Protein abundance in DMSO-treated human HCT116 colon cancer cells carrying a degron-tagged CINP (1 to 374 of 5984)

HCT116 colon carcinoma cells were gene-edited so that both copies of CINP carry an FKBP12F36V degron, which lets the small molecule dTAG-V1 trigger rapid degradation of the tagged protein. CINP belongs to the 55LCC complex, an AAA+ ATPase assembly with SPATA5, SPATA5L1 and C1orf109 that is implicated in ribosome biogenesis. These cells received only the DMSO solvent for 24 hours and serve as the vehicle control.

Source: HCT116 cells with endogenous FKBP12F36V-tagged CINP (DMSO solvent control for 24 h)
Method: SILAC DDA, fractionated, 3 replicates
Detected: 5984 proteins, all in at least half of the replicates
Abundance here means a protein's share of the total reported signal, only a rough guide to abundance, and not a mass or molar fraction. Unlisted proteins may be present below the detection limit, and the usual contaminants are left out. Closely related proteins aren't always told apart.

Actin, cytoplasmic 2 (ACTG1): 1.3%; Plectin (PLEC): 0.77%; Keratin, type II cytoskeletal 8 (KRT8): 0.7%; NADPH--cytochrome P450 reductase (POR): 0.67%; Fatty acid synthase (FASN): 0.67%; Ezrin (EZR): 0.63%; Keratin, type I cytoskeletal 19 (KRT19): 0.61%; 60 kDa heat shock protein, mitochondrial (HSPD1): 0.59%; Keratin, type I cytoskeletal 18 (KRT18): 0.58%; DNA-dependent protein kinase catalytic subunit (PRKDC): 0.58%; Heat shock protein HSP 90-alpha (HSP90AA1): 0.45%.
Neuroblast differentiation-associated protein AHNAK (AHNAK): 0.43%; Myosin-9 (MYH9): 0.43%; Elongation factor 1-alpha 1 (EEF1A1/EEF1A1P5): 0.42%; Nucleolin (NCL): 0.39%; Histone H2B type 1-C/E/F/G/I (H2BC4): 0.38%; Filamin-A (FLNA): 0.37%; Pyruvate kinase PKM (PKM): 0.37%; Alpha-enolase (ENO1): 0.37%; Prelamin-A/C (LMNA): 0.36%; Glyceraldehyde-3-phosphate dehydrogenase (GAPDH): 0.36%; Tubulin beta-4B chain (TUBB4B): 0.36%.
Heat shock cognate 71 kDa protein (HSPA8): 0.36%; Nucleophosmin (NPM1): 0.36%; Histone H2A type 1-J (H2AC14/H2AC12/H2AC18/…): 0.33%; ATP synthase F(1) complex subunit alpha, mitochondrial (ATP5F1A): 0.33%; Filamin-B (FLNB): 0.32%; RuvB-like 2 (RUVBL2): 0.32%; T-complex protein 1 subunit beta (CCT2): 0.32%; Tubulin alpha-1B chain (TUBA1B): 0.32%; Annexin A2 (ANXA2/ANXA2P2): 0.32%; Elongation factor 2 (EEF2): 0.32%; Heterogeneous nuclear ribonucleoproteins A2/B1 (HNRNPA2B1): 0.3%.
Stress-70 protein, mitochondrial (HSPA9): 0.3%; Histone H3-7 (H3-7): 0.3%; Heat shock protein HSP 90-beta (HSP90AB1): 0.3%; Heterogeneous nuclear ribonucleoprotein M (HNRNPM): 0.3%; Protein phosphatase 1G (PPM1G): 0.3%; Malate dehydrogenase, mitochondrial (MDH2): 0.29%; Peroxiredoxin-1 (PRDX1): 0.28%; Endoplasmic reticulum chaperone BiP (HSPA5): 0.27%; Leucine-rich PPR motif-containing protein, mitochondrial (LRPPRC): 0.27%; ATP synthase F(1) complex subunit beta, mitochondrial (ATP5F1B): 0.26%; Heterogeneous nuclear ribonucleoprotein D0 (HNRNPD): 0.25%.
10 kDa heat shock protein, mitochondrial (HSPE1): 0.25%; Elongation factor Tu, mitochondrial (TUFM): 0.25%; Transketolase (TKT): 0.23%; Exportin-2 (CSE1L): 0.23%; L-lactate dehydrogenase B chain (LDHB): 0.23%; Phosphoglycerate kinase 1 (PGK1): 0.23%; T-complex protein 1 subunit epsilon (CCT5): 0.23%; T-complex protein 1 subunit theta (CCT8): 0.23%; Protein disulfide-isomerase (P4HB): 0.23%; Triosephosphate isomerase (TPI1): 0.22%; Heterogeneous nuclear ribonucleoprotein Q (SYNCRIP): 0.22%.
Heat shock 70 kDa protein 4 (HSPA4): 0.22%; Histone H4 (H4C1): 0.22%; Histone H1.2 (H1-2): 0.22%; Probable ATP-dependent RNA helicase DDX5 (DDX5): 0.22%; Heterogeneous nuclear ribonucleoprotein A1 (HNRNPA1/HNRNPA1L3): 0.21%; Cell cycle and apoptosis regulator protein 2 (CCAR2): 0.21%; Prothymosin alpha (PTMA): 0.21%; Large ribosomal subunit protein uL10 (RPLP0/RPLP0P6): 0.2%; C-1-tetrahydrofolate synthase, cytoplasmic (MTHFD1): 0.2%; Heterogeneous nuclear ribonucleoprotein U (HNRNPU): 0.2%; Stalled ribosome sensor GCN1 (GCN1): 0.2%.
14-3-3 protein zeta/delta (YWHAZ): 0.2%; Retinaldehyde dehydrogenase 3 (ALDH1A3): 0.19%; Cofilin-1 (CFL1): 0.19%; Transcription intermediary factor 1-beta (TRIM28): 0.19%; Elongation factor 1-gamma (EEF1G): 0.19%; Oxygen-dependent coproporphyrinogen-III oxidase, mitochondrial (CPOX): 0.19%; Tropomyosin 3 (TPM3): 0.19%; T-complex protein 1 subunit gamma (CCT3): 0.19%; Nucleoprotein TPR (TPR): 0.19%; Eukaryotic translation initiation factor 3 subunit A (EIF3A): 0.18%; X-ray repair cross-complementing protein 6 (XRCC6): 0.18%.
Stress-induced-phosphoprotein 1 (STIP1): 0.18%; Serine/threonine-protein kinase PAK 2 (PAK2): 0.18%; Cytoplasmic dynein 1 heavy chain 1 (DYNC1H1): 0.18%; Heat shock 70 kDa protein 1B (HSPA1B/HSPA1A): 0.18%; Peptidyl-prolyl cis-trans isomerase B (PPIB): 0.18%; Tyrosine--tRNA ligase, cytoplasmic (YARS1): 0.18%; Alpha-actinin-4 (ACTN4): 0.18%; Fructose-bisphosphate aldolase A (ALDOA): 0.18%; Endoplasmin (HSP90B1): 0.18%; Spectrin beta chain, non-erythrocytic 1 (SPTBN1): 0.17%; A-kinase anchor protein 12 (AKAP12): 0.17%.
SERPINE1 mRNA-binding protein 1 (SERBP1): 0.17%; Transitional endoplasmic reticulum ATPase (VCP): 0.17%; Protein disulfide-isomerase A4 (PDIA4): 0.17%; Spectrin alpha chain, non-erythrocytic 1 (SPTAN1): 0.17%; Protein S100-A6 (S100A6): 0.17%; Far upstream element-binding protein 2 (KHSRP): 0.16%; Fibronectin (FN1): 0.16%; ATP-dependent RNA helicase A (DHX9): 0.16%; DNA topoisomerase 1 (TOP1): 0.16%; Large ribosomal subunit protein uL4 (RPL4): 0.16%; T-complex protein 1 subunit eta (CCT7): 0.16%.
Eukaryotic translation initiation factor 5A-1 (EIF5A/EIF5AL1): 0.16%; Serine/arginine repetitive matrix protein 2 (SRRM2): 0.16%; High mobility group protein B1 (HMGB1/HMGB1P1): 0.16%; Heterogeneous nuclear ribonucleoprotein K (HNRNPK): 0.16%; Nucleoside diphosphate kinase B (NME2): 0.15%; Peptidyl-prolyl cis-trans isomerase A (PPIA): 0.15%; Annexin A1 (ANXA1): 0.15%; L-lactate dehydrogenase A chain (LDHA): 0.15%; Parkinson disease protein 7 (PARK7): 0.15%; Proliferation marker protein Ki-67 (MKI67): 0.15%; Thioredoxin (TXN): 0.15%.
Lamin-B2 (LMNB2): 0.15%; Protein disulfide-isomerase A3 (PDIA3): 0.15%; Non-POU domain-containing octamer-binding protein (NONO): 0.15%; Inosine-5'-monophosphate dehydrogenase 2 (IMPDH2): 0.15%; Nucleolar RNA helicase 2 (DDX21): 0.15%; Protein unc-45 homolog A (UNC45A): 0.14%; Bifunctional purine biosynthesis protein ATIC (ATIC): 0.14%; Polyadenylate-binding protein 1 (PABPC1/PABPC3): 0.14%; Poly [ADP-ribose] polymerase 1 (PARP1): 0.14%; Vinculin (VCL): 0.14%; Small ribosomal subunit protein uS13 (RPS18): 0.14%.
Talin-1 (TLN1): 0.14%; Valine--tRNA ligase (VARS1): 0.14%; Annexin A5 (ANXA5): 0.14%; Large ribosomal subunit protein eL32 (RPL32): 0.14%; Clathrin heavy chain 1 (CLTC): 0.14%; Peroxiredoxin-6 (PRDX6): 0.13%; Microtubule-associated protein 4 (MAP4): 0.13%; T-complex protein 1 subunit delta (CCT4): 0.13%; Glutathione reductase, mitochondrial (GSR): 0.13%; Large ribosomal subunit protein eL6 (RPL6): 0.13%; Heterogeneous nuclear ribonucleoprotein A0 (HNRNPA0): 0.13%.
Tubulin beta-2A chain (TUBB2A/TUBB2B): 0.13%; 14-3-3 protein sigma (SFN): 0.13%; Ubiquitin-like modifier-activating enzyme 1 (UBA1): 0.12%; Moesin (MSN): 0.12%; DNA replication licensing factor MCM3 (MCM3): 0.12%; Small ribosomal subunit protein eS4, X isoform (RPS4X): 0.12%; Heterogeneous nuclear ribonucleoprotein A3 (HNRNPA3): 0.12%; Heat shock protein 75 kDa, mitochondrial (TRAP1): 0.12%; Acetyl-CoA acetyltransferase, mitochondrial (ACAT1): 0.12%; Ribosome-binding protein 1 (RRBP1): 0.12%; E3 SUMO-protein ligase RanBP2 (RANBP2): 0.12%.
Neutral alpha-glucosidase AB (GANAB): 0.12%; N-alpha-acetyltransferase 15, NatA auxiliary subunit (NAA15): 0.12%; Large ribosomal subunit protein uL3 (RPL3): 0.12%; Ubiquitin-ribosomal protein eS31 fusion protein (RPS27A): 0.12%; Splicing factor 3B subunit 1 (SF3B1): 0.12%; ATP-citrate synthase (ACLY): 0.12%; Malate dehydrogenase, cytoplasmic (MDH1): 0.12%; DNA replication licensing factor MCM4 (MCM4): 0.12%; Tubulin beta-6 chain (TUBB6): 0.12%; Interleukin enhancer-binding factor 3 (ILF3): 0.11%; Prohibitin 1 (PHB1): 0.11%.
Chromobox protein homolog 3 (CBX3): 0.11%; Structural maintenance of chromosomes protein 1A (SMC1A): 0.11%; ADP/ATP translocase 2 (SLC25A5): 0.11%; Fatty acid-binding protein 5 (FABP5): 0.11%; Splicing factor, proline- and glutamine-rich (SFPQ): 0.11%; Large ribosomal subunit protein eL18 (RPL18): 0.11%; DNA replication licensing factor MCM2 (MCM2): 0.11%; Sodium/potassium-transporting ATPase subunit alpha-1 (ATP1A1): 0.11%; 14-3-3 protein epsilon (YWHAE): 0.11%; Programmed cell death 6-interacting protein (PDCD6IP): 0.11%; ATP-dependent RNA helicase DDX3X (DDX3X): 0.11%.
Alpha-actinin-1 (ACTN1): 0.11%; Heterogeneous nuclear ribonucleoprotein H (HNRNPH1): 0.11%; Annexin A6 (ANXA6): 0.11%; MICOS complex subunit MIC60 (IMMT): 0.11%; Pyruvate dehydrogenase E1 component subunit beta, mitochondrial (PDHB): 0.11%; Alanine--tRNA ligase, cytoplasmic (AARS1): 0.11%; Proliferating cell nuclear antigen (PCNA): 0.11%; Fascin (FSCN1): 0.1%; X-ray repair cross-complementing protein 5 (XRCC5): 0.1%; Heterogeneous nuclear ribonucleoprotein C (HNRNPC): 0.1%; Matrin-3 (MATR3): 0.1%.
T-complex protein 1 subunit zeta (CCT6A): 0.1%; D-3-phosphoglycerate dehydrogenase (PHGDH): 0.1%; Nuclear mitotic apparatus protein 1 (NUMA1): 0.1%; Isoleucine--tRNA ligase, cytoplasmic (IARS1): 0.1%; Creatine kinase B-type (CKB): 0.1%; Calreticulin (CALR): 0.1%; Importin subunit beta-1 (KPNB1): 0.1%; ATP-dependent RNA helicase DHX30 (DHX30): 0.1%; U5 small nuclear ribonucleoprotein 200 kDa helicase (SNRNP200): 0.1%; Serine/threonine-protein phosphatase 2A 65 kDa regulatory subunit A alpha isoform (PPP2R1A): 0.099%; Bifunctional glutamate/proline--tRNA ligase (EPRS1): 0.099%.
Small ribosomal subunit protein uS3 (RPS3): 0.099%; Ras GTPase-activating-like protein IQGAP1 (IQGAP1): 0.098%; Small ribosomal subunit protein eS1 (RPS3A): 0.098%; Serine/arginine-rich splicing factor 1 (SRSF1): 0.098%; Importin-5 (IPO5): 0.098%; Hypoxia up-regulated protein 1 (HYOU1): 0.097%; Septin-2 (SEPTIN2): 0.097%; Pyrroline-5-carboxylate reductase 1, mitochondrial (PYCR1): 0.097%; RNA-binding protein FXR1 (FXR1): 0.096%; Arginine--tRNA ligase, cytoplasmic (RARS1): 0.095%; Electron transfer flavoprotein subunit beta (ETFB): 0.095%.
Myb-binding protein 1A (MYBBP1A): 0.095%; Nucleolar protein 56 (NOP56): 0.095%; Glucosidase 2 subunit beta (PRKCSH): 0.095%; Eukaryotic initiation factor 4A-I (EIF4A1): 0.094%; Leukotriene A-4 hydrolase (LTA4H): 0.094%; Lamin-B1 (LMNB1): 0.094%; FACT complex subunit SSRP1 (SSRP1): 0.094%; Peptidyl-prolyl cis-trans isomerase FKBP4 (FKBP4): 0.094%; Calnexin (CANX): 0.093%; Pre-mRNA-processing-splicing factor 8 (PRPF8): 0.093%; S-methyl-5'-thioadenosine phosphorylase (MTAP): 0.092%.
Exosome complex component 10 (EXOSC10): 0.091%; RuvB-like 1 (RUVBL1): 0.091%; RNA-binding protein 14 (RBM14): 0.09%; Delta-1-pyrroline-5-carboxylate synthase (ALDH18A1): 0.09%; RNA-binding motif protein, X chromosome (RBMX): 0.089%; Aldo-keto reductase family 1 member A1 (AKR1A1): 0.089%; 26S proteasome non-ATPase regulatory subunit 2 (PSMD2): 0.089%; 26S proteasome regulatory subunit 4 (PSMC1): 0.088%; Large ribosomal subunit protein P2 (RPLP2): 0.088%; ATP-dependent RNA helicase DHX15 (DHX15): 0.088%; Myoferlin (MYOF): 0.088%.
Serine hydroxymethyltransferase, mitochondrial (SHMT2): 0.088%; Puromycin-sensitive aminopeptidase (NPEPPS): 0.088%; Nuclear migration protein nudC (NUDC): 0.087%; rRNA 2'-O-methyltransferase fibrillarin (FBL): 0.087%; ATP-dependent 6-phosphofructokinase, platelet type (PFKP): 0.087%; Bcl-2-associated transcription factor 1 (BCLAF1): 0.087%; PAT complex subunit CCDC47 (CCDC47): 0.086%; Proliferation-associated protein 2G4 (PA2G4): 0.086%; Multifunctional protein CAD (CAD): 0.086%; Eukaryotic translation initiation factor 3 subunit B (EIF3B): 0.086%; Acidic leucine-rich nuclear phosphoprotein 32 family member B (ANP32B): 0.086%.
DNA fragmentation factor subunit alpha (DFFA): 0.085%; Sodium/potassium-transporting ATPase subunit beta-3 (ATP1B3): 0.085%; Hsc70-interacting protein (ST13/ST13P4/ST13P5): 0.084%; Cytosol aminopeptidase (LAP3): 0.084%; Heterogeneous nuclear ribonucleoprotein R (HNRNPR): 0.083%; Large ribosomal subunit protein uL1 (RPL10A): 0.082%; Calmodulin-3 (CALM3/CALM2/CALM1): 0.082%; Eukaryotic translation initiation factor 5B (EIF5B): 0.082%; 26S proteasome regulatory subunit 10B (PSMC6): 0.082%; 28S rRNA (cytosine(4447)-C(5))-methyltransferase (NOP2): 0.081%; Ribosomal L1 domain-containing protein 1 (RSL1D1): 0.081%.
Ras GTPase-activating protein-binding protein 1 (G3BP1): 0.081%; Small ribosomal subunit protein uS11 (RPS14): 0.081%; Glutathione S-transferase P (GSTP1): 0.081%; Very long-chain specific acyl-CoA dehydrogenase, mitochondrial (ACADVL): 0.081%; Eukaryotic translation initiation factor 2 subunit 2 (EIF2S2): 0.081%; Small ribosomal subunit protein eS19 (RPS19): 0.081%; Small ribosomal subunit protein uS2 (RPSA): 0.08%; Lon protease homolog, mitochondrial (LONP1): 0.08%; Heterogeneous nuclear ribonucleoprotein A/B (HNRNPAB): 0.08%; Protein S100-A4 (S100A4): 0.08%; Small ribosomal subunit protein RACK1 (RACK1): 0.079%.
Barrier-to-autointegration factor (BANF1): 0.079%; Desmoplakin (DSP): 0.079%; Eukaryotic translation initiation factor 4 gamma 1 (EIF4G1): 0.079%; Tubulin-folding cofactor B (TBCB): 0.079%; Dynamin-1-like protein (DNM1L): 0.079%; Small ribosomal subunit protein uS10 (RPS20): 0.079%; RNA-binding protein 4 (RBM4): 0.079%; Splicing factor 3B subunit 2 (SF3B2): 0.078%; Cold shock domain-containing protein E1 (CSDE1): 0.078%; Large ribosomal subunit protein uL18 (RPL5): 0.078%; Drebrin (DBN1): 0.078%.
DNA replication licensing factor MCM6 (MCM6): 0.077%; Glycogen phosphorylase, liver form (PYGL): 0.077%; T-complex protein 1 subunit alpha (TCP1): 0.077%; Triokinase/FMN cyclase (TKFC): 0.077%; Heterogeneous nuclear ribonucleoprotein L (HNRNPL): 0.077%; Solute carrier family 2, facilitated glucose transporter member 1 (SLC2A1): 0.076%; Catenin alpha-1 (CTNNA1): 0.076%; Trifunctional purine biosynthetic protein adenosine-3 (GART): 0.076%; Kinesin-1 heavy chain (KIF5B): 0.076%; Proteasome subunit alpha type-5 (PSMA5): 0.076%; Large ribosomal subunit protein uL16 (RPL10): 0.076%.
Dihydropyrimidinase-related protein 2 (DPYSL2): 0.076%; Trifunctional enzyme subunit beta, mitochondrial (HADHB): 0.075%; Cellular retinoic acid-binding protein 2 (CRABP2): 0.075%; Adenosylhomocysteinase (AHCY): 0.075%; Citrate synthase, mitochondrial (CS): 0.074%; ELAV-like protein 1 (ELAVL1): 0.074%; Polyadenylate-binding protein 4 (PABPC4): 0.074%; Prohibitin-2 (PHB2): 0.074%; Small ribosomal subunit protein eS21 (RPS21): 0.074%; Glucose-6-phosphate isomerase (GPI): 0.073%; 116 kDa U5 small nuclear ribonucleoprotein component (EFTUD2): 0.073%.
Leucine-rich repeat-containing protein 59 (LRRC59): 0.073%; Insulin-like growth factor 2 mRNA-binding protein 3 (IGF2BP3): 0.072%; Lamina-associated polypeptide 2, isoform alpha (TMPO): 0.072%; Peroxiredoxin-2 (PRDX2): 0.072%; Eukaryotic translation initiation factor 3 subunit G (EIF3G): 0.071%; Heat shock 70 kDa protein 4L (HSPA4L): 0.071%; Protein-L-isoaspartate(D-aspartate) O-methyltransferase (PCMT1): 0.071%; Large ribosomal subunit protein uL24 (RPL26): 0.071%; Aspartate--tRNA ligase, cytoplasmic (DARS1): 0.071%; Eukaryotic initiation factor 4A-III (EIF4A3): 0.071%; Aspartate aminotransferase, mitochondrial (GOT2): 0.071%.
Sarcoplasmic/endoplasmic reticulum calcium ATPase 2 (ATP2A2): 0.071%; Trifunctional enzyme subunit alpha, mitochondrial (HADHA): 0.071%; Small ribosomal subunit protein uS15 (RPS13): 0.071%; Adenylyl cyclase-associated protein 1 (CAP1): 0.07%; Epidermal growth factor receptor kinase substrate 8-like protein 2 (EPS8L2): 0.07%; Septin-9 (SEPTIN9): 0.07%; Nucleolar and coiled-body phosphoprotein 1 (NOLC1): 0.07%; Serine/threonine-protein phosphatase PP1-alpha catalytic subunit (PPP1CA): 0.07%; Nucleolar protein 58 (NOP58): 0.07%; Isocitrate dehydrogenase [NAD] subunit alpha, mitochondrial (IDH3A): 0.07%; Hsp90 co-chaperone Cdc37 (CDC37): 0.07%.
Glycine--tRNA ligase (GARS1): 0.07%; 26S proteasome regulatory subunit 7 (PSMC2): 0.069%; Small ribosomal subunit protein eS17 (RPS17): 0.069%; Far upstream element-binding protein 1 (FUBP1): 0.069%; ADP-sugar pyrophosphatase (NUDT5): 0.069%; Serine-threonine kinase receptor-associated protein (STRAP): 0.068%; Histone H2A.V (H2AZ2/H2AZ1): 0.068%; NADH-ubiquinone oxidoreductase 75 kDa subunit, mitochondrial (NDUFS1): 0.068%; Glutamine--tRNA ligase (QARS1): 0.068%; Fructose-bisphosphate aldolase C (ALDOC): 0.068%; Small ribosomal subunit protein uS4 (RPS9): 0.068%.
Probable ATP-dependent RNA helicase DDX46 (DDX46): 0.068%; Myosin regulatory light chain 12A (MYL12A/MYL12B): 0.067%; Small ribosomal subunit protein uS9 (RPS16): 0.067%; Large ribosomal subunit protein uL2 (RPL8): 0.066%; Large ribosomal subunit protein eL13 (RPL13): 0.066%; Heterogeneous nuclear ribonucleoprotein F (HNRNPF): 0.066%; Dihydrolipoyl dehydrogenase, mitochondrial (DLD): 0.066%; Splicing factor 1 (SF1): 0.066%; Alpha-aminoadipic semialdehyde dehydrogenase (ALDH7A1): 0.066%; Transaldolase (TALDO1): 0.066%; DNA replication licensing factor MCM7 (MCM7): 0.066%.
Inorganic pyrophosphatase (PPA1): 0.066%; Proteasome subunit beta type-6 (PSMB6): 0.066%; Small ribosomal subunit protein uS5 (RPS2): 0.066%; Ran GTPase-activating protein 1 (RANGAP1): 0.065%; Golgi apparatus protein 1 (GLG1): 0.065%; WD repeat-containing protein 1 (WDR1): 0.064%; 26S proteasome non-ATPase regulatory subunit 11 (PSMD11): 0.064%; Heat shock protein 105 kDa (HSPH1): 0.064%; Large ribosomal subunit protein uL5 (RPL11): 0.064%; Peroxiredoxin-5, mitochondrial (PRDX5): 0.064%; Ubiquinone biosynthesis monooxygenase COQ6, mitochondrial (COQ6): 0.064%.
DNA damage-binding protein 1 (DDB1): 0.064%; Large ribosomal subunit protein eL8 (RPL7A): 0.064%; Ras-related protein Rab-11B (RAB11B): 0.064%; Lysine--tRNA ligase (KARS1): 0.064%; Vigilin (HDLBP): 0.063%; Bifunctional phosphoribosylaminoimidazole carboxylase/phosphoribosylaminoimidazole succinocarboxamide synthetase (PAICS): 0.063%; Isocitrate dehydrogenase [NADP] cytoplasmic (IDH1): 0.063%; Profilin-1 (PFN1): 0.063%; Elongation factor 1-delta (EEF1D): 0.063%; Protein diaphanous homolog 1 (DIAPH1): 0.063%; Splicing factor 3B subunit 3 (SF3B3): 0.063%.
Heat shock protein beta-1 (HSPB1): 0.063%; Phenylalanine--tRNA ligase beta subunit (FARSB): 0.063%; High mobility group protein B2 (HMGB2): 0.063%; DnaJ homolog subfamily A member 2 (DNAJA2): 0.063%; Protein PRRC2C (PRRC2C): 0.063%; Eukaryotic translation initiation factor 3 subunit C (EIF3C/EIF3CL): 0.063%; Large ribosomal subunit protein eL15 (RPL15): 0.063%; Large ribosomal subunit protein uL23 (RPL23A): 0.062%; Dolichyl-diphosphooligosaccharide--protein glycosyltransferase subunit 1 (RPN1): 0.062%; Chromobox protein homolog 5 (CBX5): 0.062%; Proteasome subunit alpha type-6 (PSMA6): 0.062%.
Presequence protease, mitochondrial (PITRM1): 0.062%; LIM domain and actin-binding protein 1 (LIMA1): 0.062%; Non-selective voltage-gated ion channel VDAC1 (VDAC1): 0.062%; Eukaryotic translation initiation factor 4 gamma 2 (EIF4G2): 0.061%; Non-selective voltage-gated ion channel VDAC2 (VDAC2): 0.061%; 26S proteasome regulatory subunit 6A (PSMC3): 0.061%; Sister chromatid cohesion protein PDS5 homolog A (PDS5A): 0.061%; Ubiquitin-conjugating enzyme E2 R1 (CDC34): 0.061%; Glutamate dehydrogenase 1, mitochondrial (GLUD1/GLUD2): 0.061%; Cullin-associated NEDD8-dissociated protein 1 (CAND1): 0.061%; 26S proteasome non-ATPase regulatory subunit 7 (PSMD7): 0.061%.

Cytoplasmic actin leads the list, followed by the cytolinker plectin and the simple-epithelium keratins 8, 18 and 19, as expected for a colorectal carcinoma line. Glycolytic enzymes, chaperones such as HSP60 and HSP90, and nucleolar proteins like nucleolin and nucleophosmin make up much of the rest of the top.